PPP6R1 (Protein phosphatase 6 regulatory subunit 1), Bos taurus

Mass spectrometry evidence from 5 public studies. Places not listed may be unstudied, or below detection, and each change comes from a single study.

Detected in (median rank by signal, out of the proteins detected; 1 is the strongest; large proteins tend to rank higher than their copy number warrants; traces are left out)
  peripheral blood lymphocytes; no. 1200 of 1900 (1 study)
  kidney; no. 2800 of 5200 (1 study)
  testis; no. 2600 of 4400 (1 study)
  myoblasts; no. 2800 of 4800 (1 study)
  arcuate nucleus; no. 2900 of 4300 (1 study)